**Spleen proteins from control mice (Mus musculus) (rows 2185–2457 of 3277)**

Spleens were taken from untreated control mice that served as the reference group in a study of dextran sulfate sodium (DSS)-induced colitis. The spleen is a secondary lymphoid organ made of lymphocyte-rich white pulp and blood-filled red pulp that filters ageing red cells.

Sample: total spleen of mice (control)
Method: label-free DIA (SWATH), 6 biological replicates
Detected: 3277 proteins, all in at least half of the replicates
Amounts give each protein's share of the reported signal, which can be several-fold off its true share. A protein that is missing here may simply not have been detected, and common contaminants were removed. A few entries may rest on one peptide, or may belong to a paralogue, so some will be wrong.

| gene | name | abundance (ppm) | seen in |
| --- | --- | --- | --- |
| Mrpl49 | Large ribosomal subunit protein mL49 | 47 | 6/6 |
| Mccc2 | Methylcrotonoyl-CoA carboxylase beta chain, mitochondrial | 47 | 5/6 |
| Paf1 | RNA polymerase II-associated factor 1 homolog | 47 | 3/6 |
| Actr1b | Beta-centractin | 47 | 4/6 |
| Ap3d1 | AP-3 complex subunit delta-1 | 47 | 6/6 |
| Ilkap | Integrin-linked kinase-associated serine/threonine phosphatase 2C | 47 | 5/6 |
| Cstf1 | Cleavage stimulation factor subunit 1 | 47 | 4/6 |
| Tmx2 | Thioredoxin-related transmembrane protein 2 | 46 | 6/6 |
| Gcdh | Glutaryl-CoA dehydrogenase, mitochondrial | 46 | 5/6 |
| Rnf114 | E3 ubiquitin-protein ligase RNF114 | 46 | 6/6 |
| Rbm17 | Splicing factor 45 | 46 | 5/6 |
| Yy1 | Transcriptional repressor protein YY1 | 46 | 4/6 |
| Rragc | Ras-related GTP-binding protein C | 46 | 5/6 |
| Chmp2a | Charged multivesicular body protein 2a | 46 | 5/6 |
| Akap8 | A-kinase anchor protein 8 | 46 | 5/6 |
| Rcl1 | RNA 3'-terminal phosphate cyclase-like protein | 46 | 5/6 |
| Ncln | BOS complex subunit NCLN | 46 | 6/6 |
| Lmf2 | Lipase maturation factor 2 | 46 | 6/6 |
| Rasa3 | Ras GTPase-activating protein 3 | 46 | 4/6 |
| Gstt2 | Glutathione S-transferase theta-2 | 46 | 4/6 |
| Ttll12 | Tubulin--tyrosine ligase-like protein 12 | 46 | 4/6 |
| Cherp | Calcium homeostasis endoplasmic reticulum protein | 46 | 6/6 |
| Cdkn1b | Cyclin-dependent kinase inhibitor 1B | 46 | 4/6 |
| Scamp2 | Secretory carrier-associated membrane protein 2 | 46 | 6/6 |
| Stat2 | Signal transducer and activator of transcription 2 | 46 | 4/6 |
| Mycbp | c-Myc-binding protein | 46 | 6/6 |
| Drg2 | Developmentally-regulated GTP-binding protein 2 | 46 | 4/6 |
| Fxn | Frataxin, mitochondrial | 46 | 6/6 |
| Flot2 | Flotillin-2 | 46 | 6/6 |
| Msh6 | DNA mismatch repair protein Msh6 | 45 | 6/6 |
| Pdpr | Pyruvate dehydrogenase phosphatase regulatory subunit, mitochondrial | 45 | 6/6 |
| Tmem160 | Transmembrane protein 160 | 45 | 6/6 |
| Otulinl | Inactive ubiquitin thioesterase OTULINL | 45 | 6/6 |
| Osgep | tRNA N6-adenosine threonylcarbamoyltransferase | 45 | 4/6 |
| Bcl7a | B-cell CLL/lymphoma 7 protein family member A | 45 | 4/6 |
| Mrpl4 | Large ribosomal subunit protein uL4m | 45 | 6/6 |
| Sdr39u1 | Epimerase family protein SDR39U1 | 45 | 6/6 |
| Rpf2 | Ribosome production factor 2 homolog | 45 | 5/6 |
| Rufy1 | RUN and FYVE domain-containing protein 1 | 45 | 4/6 |
| Mki67 | Proliferation marker protein Ki-67 | 45 | 6/6 |
| Dhrs7 | Dehydrogenase/reductase SDR family member 7 | 45 | 5/6 |
| Rprd2 | Regulation of nuclear pre-mRNA domain-containing protein 2 | 45 | 6/6 |
| Cwc22 | Pre-mRNA-splicing factor CWC22 homolog | 45 | 6/6 |
| Xpo5 | Exportin-5 | 45 | 6/6 |
| Irf5 | Interferon regulatory factor 5 | 45 | 5/6 |
| Twf1 | Twinfilin-1 | 45 | 6/6 |
| Coq9 | Ubiquinone biosynthesis protein COQ9, mitochondrial | 45 | 6/6 |
| Vkorc1l1 | Vitamin K epoxide reductase complex subunit 1-like protein 1 | 45 | 6/6 |
| Supv3l1 | ATP-dependent RNA helicase SUPV3L1, mitochondrial | 45 | 4/6 |
| Tgfb1 | Transforming growth factor beta-1 proprotein | 45 | 5/6 |
| Pdhx | Pyruvate dehydrogenase protein X component, mitochondrial | 45 | 6/6 |
| Rpl22l1 | Ribosomal protein eL22-like 1 | 45 | 4/6 |
| Pxn | Paxillin | 45 | 4/6 |
| Angel2 | Protein angel homolog 2 | 44 | 4/6 |
| Cr1l | Complement component receptor 1-like protein | 44 | 4/6 |
| Pum3 | Pumilio homolog 3 | 44 | 6/6 |
| Naa15 | N-alpha-acetyltransferase 15, NatA auxiliary subunit | 44 | 4/6 |
| Mtch1 | Mitochondrial carrier homolog 1 | 44 | 6/6 |
| Cwc15 | Spliceosome-associated protein CWC15 homolog | 44 | 4/6 |
| Dhcr7 | 7-dehydrocholesterol reductase | 44 | 6/6 |
| Eci2 | Enoyl-CoA delta isomerase 2 | 44 | 6/6 |
| Nomo1 | BOS complex subunit NOMO1 | 44 | 5/6 |
| Gss | Glutathione synthetase | 44 | 4/6 |
| Trrap | Transformation/transcription domain-associated protein | 44 | 6/6 |
| Nudt16 | U8 snoRNA-decapping enzyme | 44 | 4/6 |
| Tnfaip8 | Tumor necrosis factor alpha-induced protein 8 | 44 | 6/6 |
| Sirpa | Tyrosine-protein phosphatase non-receptor type substrate 1 | 44 | 4/6 |
| Nup85 | Nuclear pore complex protein Nup85 | 44 | 4/6 |
| Clptm1 | Putative lipid scramblase CLPTM1 | 44 | 6/6 |
| Ap1s3 | AP-1 complex subunit sigma-3 | 44 | 5/6 |
| Pold2 | DNA polymerase delta subunit 2 | 43 | 6/6 |
| Nit2 | Omega-amidase NIT2 | 43 | 5/6 |
| H2-T23 | H-2 class I histocompatibility antigen, D-37 alpha chain | 43 | 3/6 |
| Gnas | Guanine nucleotide-binding protein G(s) subunit alpha isoforms short | 43 | 6/6 |
| Acadsb | Short/branched chain specific acyl-CoA dehydrogenase, mitochondrial | 43 | 5/6 |
| Brk1 | Protein BRICK1 | 43 | 5/6 |
| Dnttip2 | Deoxynucleotidyltransferase terminal-interacting protein 2 | 43 | 4/6 |
| FAM120A | Constitutive coactivator of PPAR-gamma-like protein 1 | 43 | 4/6 |
| Spryd4 | SPRY domain-containing protein 4 | 43 | 6/6 |
| Csde1 | Cold shock domain-containing protein E1 | 43 | 5/6 |
| Ptgr1 | Prostaglandin reductase 1 | 43 | 4/6 |
| Utp20 | Small subunit processome component 20 homolog | 43 | 5/6 |
| Exosc10 | Exosome complex component 10 | 43 | 5/6 |
| Synj2bp | Synaptojanin-2-binding protein | 43 | 6/6 |
| Praf2 | PRA1 family protein 2 | 43 | 6/6 |
| Serinc3 | Serine incorporator 3 | 43 | 6/6 |
| Coasy | Bifunctional coenzyme A synthase | 43 | 5/6 |
| Cmtm6 | CKLF-like MARVEL transmembrane domain-containing protein 6 | 43 | 6/6 |
| Hsdl2 | Hydroxysteroid dehydrogenase-like protein 2 | 43 | 6/6 |
| Iqgap2 | Ras GTPase-activating-like protein IQGAP2 | 43 | 6/6 |
| Utp4 | U3 small nucleolar RNA-associated protein 4 homolog | 43 | 5/6 |
| Sms | Spermine synthase | 43 | 4/6 |
| Nol10 | Nucleolar protein 10 | 43 | 4/6 |
| Myef2 | Myelin expression factor 2 | 43 | 5/6 |
| Urod | Uroporphyrinogen decarboxylase | 43 | 4/6 |
| As3mt | Arsenite methyltransferase | 43 | 4/6 |
| Ppp5c | Serine/threonine-protein phosphatase 5 | 43 | 5/6 |
| Naa40 | N-alpha-acetyltransferase 40 | 43 | 5/6 |
| Psmf1 | Proteasome inhibitor PI31 subunit | 42 | 4/6 |
| Aqr | RNA helicase aquarius | 42 | 6/6 |
| Poglut1 | Protein O-glucosyltransferase 1 | 42 | 5/6 |
| Pycr3 | Pyrroline-5-carboxylate reductase 3 | 42 | 5/6 |
| Irag2 | Inositol 1,4,5-triphosphate receptor associated 2 | 42 | 6/6 |
| Poldip2 | Polymerase delta-interacting protein 2 | 42 | 5/6 |
| Ddx3y | ATP-dependent RNA helicase DDX3Y | 42 | 4/6 |
| Aco1 | Cytoplasmic aconitate hydratase | 42 | 4/6 |
| Hpf1 | Histone PARylation factor 1 | 42 | 4/6 |
| Atp6v1c1 | V-type proton ATPase subunit C 1 | 42 | 4/6 |
| Dpm3 | Dolichol-phosphate mannosyltransferase subunit 3 | 42 | 4/6 |
| Dhrs7b | Dehydrogenase/reductase SDR family member 7B | 42 | 5/6 |
| Dctn3 | Dynactin subunit 3 | 42 | 6/6 |
| Ppp6r2 | Serine/threonine-protein phosphatase 6 regulatory subunit 2 | 42 | 4/6 |
| Faah | Fatty-acid amide hydrolase 1 | 42 | 6/6 |
| Ccdc88b | Coiled-coil domain-containing protein 88B | 42 | 6/6 |
| Stx8 | Syntaxin-8 | 42 | 5/6 |
| Mad2l1 | Mitotic spindle assembly checkpoint protein MAD2A | 42 | 4/6 |
| Rdh12 | Retinol dehydrogenase 12 | 42 | 5/6 |
| Exosc6 | Exosome complex component MTR3 | 42 | 4/6 |
| Rhof | Rho-related GTP-binding protein RhoF | 42 | 5/6 |
| Crnkl1 | Crooked neck-like protein 1 | 42 | 5/6 |
| Kgd4 | Alpha-ketoglutarate dehydrogenase component 4 | 42 | 5/6 |
| Cnpy3 | Protein canopy homolog 3 | 42 | 4/6 |
| Plekhf2 | Pleckstrin homology domain-containing family F member 2 | 41 | 4/6 |
| Larp1 | La-related protein 1 | 41 | 4/6 |
| Pacs1 | Phosphofurin acidic cluster sorting protein 1 | 41 | 4/6 |
| Dars2 | Aspartate--tRNA ligase, mitochondrial | 41 | 4/6 |
| Tsg101 | Tumor susceptibility gene 101 protein | 41 | 5/6 |
| Lrpap1 | Alpha-2-macroglobulin receptor-associated protein | 41 | 6/6 |
| Scyl2 | SCY1-like protein 2 | 41 | 5/6 |
| Gtf2i | General transcription factor II-I | 41 | 4/6 |
| P01843 | Ig lambda-1 chain C region | 41 | 5/6 |
| Eml2 | Echinoderm microtubule-associated protein-like 2 | 41 | 4/6 |
| Copg2 | Coatomer subunit gamma-2 | 41 | 4/6 |
| Ahctf1 | Protein ELYS | 41 | 5/6 |
| Sts | Steryl-sulfatase | 41 | 5/6 |
| Kcnab2 | Voltage-gated potassium channel subunit beta-2 | 41 | 4/6 |
| Prkaa1 | 5'-AMP-activated protein kinase catalytic subunit alpha-1 | 41 | 5/6 |
| Mrpl45 | Large ribosomal subunit protein mL45 | 41 | 5/6 |
| Stat4 | Signal transducer and activator of transcription 4 | 41 | 4/6 |
| Sec63 | Translocation protein SEC63 homolog | 41 | 5/6 |
| Fam136a | Protein FAM136A | 41 | 4/6 |
| Eefsec | Selenocysteine-specific elongation factor | 41 | 4/6 |
| Aatf | Protein AATF | 41 | 4/6 |
| Cltb | Clathrin light chain B | 41 | 5/6 |
| Mrpl18 | Large ribosomal subunit protein uL18m | 41 | 5/6 |
| Lcp2 | Lymphocyte cytosolic protein 2 | 41 | 5/6 |
| Rnaseh2a | Ribonuclease H2 subunit A | 41 | 4/6 |
| Wdr3 | WD repeat-containing protein 3 | 41 | 5/6 |
| Nploc4 | Nuclear protein localization protein 4 homolog | 41 | 4/6 |
| Vps26c | Vacuolar protein sorting-associated protein 26C | 41 | 4/6 |
| Nup37 | Nucleoporin Nup37 | 41 | 6/6 |
| Comtd1 | Catechol O-methyltransferase domain-containing protein 1 | 41 | 5/6 |
| Exosc7 | Exosome complex exonuclease RRP42 | 41 | 4/6 |
| Rbm12 | RNA-binding protein 12 | 41 | 4/6 |
| Emc2 | ER membrane protein complex subunit 2 | 41 | 6/6 |
| Uba3 | NEDD8-activating enzyme E1 catalytic subunit | 40 | 4/6 |
| Dgka | Diacylglycerol kinase alpha | 40 | 5/6 |
| Clptm1l | Lipid scramblase CLPTM1L | 40 | 5/6 |
| Tmem254 | Transmembrane protein 254 | 40 | 5/6 |
| Slc37a2 | Glucose-6-phosphate exchanger SLC37A2 | 40 | 6/6 |
| Kpna2 | Importin subunit alpha-1 | 40 | 4/6 |
| Hdlbp | Vigilin | 40 | 5/6 |
| Zbtb8os | Protein archease | 40 | 4/6 |
| Lpcat2 | Lysophosphatidylcholine acyltransferase 2 | 40 | 5/6 |
| Rgs10 | Regulator of G-protein signaling 10 | 40 | 4/6 |
| Nubp2 | Cytosolic Fe-S cluster assembly factor NUBP2 | 40 | 5/6 |
| Hemk2 | Methyltransferase HEMK2 | 40 | 4/6 |
| Polr2g | DNA-directed RNA polymerase II subunit RPB7 | 40 | 6/6 |
| Eps15l1 | Epidermal growth factor receptor substrate 15-like 1 | 40 | 5/6 |
| Cmtm7 | CKLF-like MARVEL transmembrane domain-containing protein 7 | 40 | 4/6 |
| Tor3a | Torsin-3A | 40 | 5/6 |
| Xab2 | Pre-mRNA-splicing factor SYF1 | 40 | 4/6 |
| Ilvbl | 2-hydroxyacyl-CoA lyase 2 | 40 | 5/6 |
| Trex1 | Three-prime repair exonuclease 1 | 40 | 6/6 |
| Gtf2f1 | General transcription factor IIF subunit 1 | 40 | 4/6 |
| Ctr9 | RNA polymerase-associated protein CTR9 homolog | 40 | 6/6 |
| Gbp2 | Guanylate-binding protein 2 | 40 | 4/6 |
| Itpr1 | Inositol 1,4,5-trisphosphate-gated calcium channel ITPR1 | 40 | 5/6 |
| Rhot1 | Mitochondrial Rho GTPase 1 | 40 | 5/6 |
| Krr1 | KRR1 small subunit processome component homolog | 39 | 5/6 |
| Pstpip1 | Proline-serine-threonine phosphatase-interacting protein 1 | 39 | 5/6 |
| Tut7 | Terminal uridylyltransferase 7 | 39 | 5/6 |
| Map1s | Microtubule-associated protein 1S | 39 | 4/6 |
| Msh2 | DNA mismatch repair protein Msh2 | 39 | 4/6 |
| Fuca1 | Tissue alpha-L-fucosidase | 39 | 5/6 |
| Nol6 | Nucleolar protein 6 | 39 | 5/6 |
| Plekho2 | Pleckstrin homology domain-containing family O member 2 | 39 | 6/6 |
| Nfs1 | Cysteine desulfurase | 39 | 5/6 |
| Alg8 | Dolichyl pyrophosphate Glc1Man9GlcNAc2 alpha-1,3-glucosyltransferase | 39 | 4/6 |
| Commd2 | COMM domain-containing protein 2 | 39 | 5/6 |
| Tfip11 | Tuftelin-interacting protein 11 | 39 | 5/6 |
| Pla2g15 | Lysosomal phospholipase A and acyltransferase | 39 | 5/6 |
| Thoc6 | THO complex subunit 6 homolog | 39 | 6/6 |
| Polr2l | DNA-directed RNA polymerases I, II, and III subunit RPABC5 | 39 | 4/6 |
| Cd3g | T-cell surface glycoprotein CD3 gamma chain | 39 | 6/6 |
| Nrdc | Nardilysin | 39 | 4/6 |
| Gtf2a1 | Transcription initiation factor IIA subunit 1 | 39 | 4/6 |
| Ptpn11 | Tyrosine-protein phosphatase non-receptor type 11 | 39 | 5/6 |
| Zc3h11a | Zinc finger CCCH domain-containing protein 11A | 39 | 5/6 |
| Unc13d | Protein unc-13 homolog D | 39 | 4/6 |
| Agpat1 | 1-acyl-sn-glycerol-3-phosphate acyltransferase alpha | 39 | 3/6 |
| Exosc4 | Exosome complex component RRP41 | 39 | 5/6 |
| Ikbkb | Inhibitor of nuclear factor kappa-B kinase subunit beta | 39 | 4/6 |
| Nelfb | Negative elongation factor B | 39 | 5/6 |
| Tubgcp2 | Gamma-tubulin complex component 2 | 39 | 6/6 |
| Eed | Polycomb protein EED | 39 | 4/6 |
| Btk | Tyrosine-protein kinase BTK | 39 | 4/6 |
| Aup1 | Lipid droplet-regulating VLDL assembly factor AUP1 | 38 | 6/6 |
| Rcn2 | Reticulocalbin-2 | 38 | 4/6 |
| Clec2d | C-type lectin domain family 2 member D | 38 | 4/6 |
| Pfkfb2 | 6-phosphofructo-2-kinase/fructose-2,6-bisphosphatase 2 | 38 | 4/6 |
| Rars2 | Probable arginine--tRNA ligase, mitochondrial | 38 | 6/6 |
| Svil | Supervillin | 38 | 5/6 |
| Uba6 | Ubiquitin-like modifier-activating enzyme 6 | 38 | 4/6 |
| Entpd1 | Ectonucleoside triphosphate diphosphohydrolase 1 | 38 | 4/6 |
| Mrps7 | Small ribosomal subunit protein uS7m | 38 | 6/6 |
| Strn3 | Striatin-3 | 38 | 5/6 |
| Kdm2a | Lysine-specific demethylase 2A | 38 | 5/6 |
| Washc4 | WASH complex subunit 4 | 38 | 4/6 |
| Fdps | Farnesyl pyrophosphate synthase | 38 | 4/6 |
| Nup188 | Nucleoporin NUP188 | 38 | 5/6 |
| Qrich1 | Transcriptional regulator QRICH1 | 38 | 4/6 |
| Satb1 | DNA-binding protein SATB1 | 38 | 4/6 |
| P01644 | Ig kappa chain V-V region HP R16.7 | 38 | 4/6 |
| Cryl1 | Lambda-crystallin homolog | 38 | 4/6 |
| Pla2g4a | Cytosolic phospholipase A2 | 38 | 4/6 |
| Ptp4a1 | Protein tyrosine phosphatase type IVA 1 | 38 | 5/6 |
| Cyp4f3 | Cytochrome P450 4F3 | 38 | 6/6 |
| Gapvd1 | GTPase-activating protein and VPS9 domain-containing protein 1 | 38 | 4/6 |
| Rfc1 | Replication factor C subunit 1 | 38 | 6/6 |
| Slc15a4 | Solute carrier family 15 member 4 | 38 | 4/6 |
| Cul4b | Cullin-4B | 38 | 5/6 |
| Usp4 | Ubiquitin carboxyl-terminal hydrolase 4 | 38 | 4/6 |
| Igkv9-120 | Immunoglobulin kappa chain variable 9-120 | 38 | 4/6 |
| Adprs | ADP-ribosylhydrolase ARH3 | 38 | 4/6 |
| Dap3 | Small ribosomal subunit protein mS29 | 38 | 5/6 |
| P04945 | Ig kappa chain V-VI region NQ2-6.1 | 38 | 4/6 |
| Dpp4 | Dipeptidyl peptidase 4 | 38 | 5/6 |
| Mrps22 | Small ribosomal subunit protein mS22 | 38 | 6/6 |
| Ubxn4 | UBX domain-containing protein 4 | 38 | 4/6 |
| Rras | Ras-related protein R-Ras | 38 | 4/6 |
| Oxsm | 3-oxoacyl-[acyl-carrier-protein] synthase, mitochondrial | 37 | 5/6 |
| Babam1 | BRISC and BRCA1-A complex member 1 | 37 | 4/6 |
| Rbm15 | RNA-binding protein 15 | 37 | 5/6 |
| Ythdc1 | YTH domain-containing protein 1 | 37 | 5/6 |
| Mtnd5 | NADH-ubiquinone oxidoreductase chain 5 | 37 | 5/6 |
| Vps4a | Vacuolar protein sorting-associated protein 4A | 37 | 4/6 |
| Msi2 | RNA-binding protein Musashi homolog 2 | 37 | 4/6 |
| Cyb5r1 | NADH-cytochrome b5 reductase 1 | 37 | 4/6 |
| Pbdc1 | Protein PBDC1 | 37 | 4/6 |
| Acp6 | Lysophosphatidic acid phosphatase type 6 | 37 | 6/6 |
| Apoa1 | Apolipoprotein A-I | 37 | 5/6 |
| Sdcbp | Syntenin-1 | 37 | 5/6 |
| Spin1 | Spindlin-1 | 37 | 5/6 |
| Ptprj | Receptor-type tyrosine-protein phosphatase eta | 37 | 5/6 |
| IntS13 | Integrator complex subunit 13 | 37 | 5/6 |
| Pgam5 | Serine/threonine-protein phosphatase PGAM5, mitochondrial | 37 | 5/6 |
| Shmt1 | Serine hydroxymethyltransferase, cytosolic | 37 | 4/6 |
| Noc4l | Nucleolar complex protein 4 homolog | 37 | 5/6 |
| Mrpl50 | Large ribosomal subunit protein mL50 | 37 | 5/6 |
| Rdh14 | Retinol dehydrogenase 14 | 37 | 5/6 |
| Glipr2 | Golgi-associated plant pathogenesis-related protein 1 | 37 | 6/6 |
| Fcer1g | High affinity immunoglobulin epsilon receptor subunit gamma | 37 | 5/6 |
| Pde12 | 2',5'-phosphodiesterase 12 | 37 | 4/6 |
| Smpdl3a | Cyclic GMP-AMP phosphodiesterase SMPDL3A | 37 | 5/6 |
| Cdk2 | Cyclin-dependent kinase 2 | 37 | 4/6 |
| Ppp4c | Serine/threonine-protein phosphatase 4 catalytic subunit | 36 | 4/6 |
| Akap13 | A-kinase anchor protein 13 | 36 | 5/6 |
| Bicra | BRD4-interacting chromatin-remodeling complex-associated protein | 36 | 3/6 |
| Cd2bp2 | CD2 antigen cytoplasmic tail-binding protein 2 | 36 | 4/6 |
| Pdcl3 | Phosducin-like protein 3 | 36 | 4/6 |
| Pax5 | Paired box protein Pax-5 | 36 | 4/6 |
| Nisch | Nischarin | 36 | 4/6 |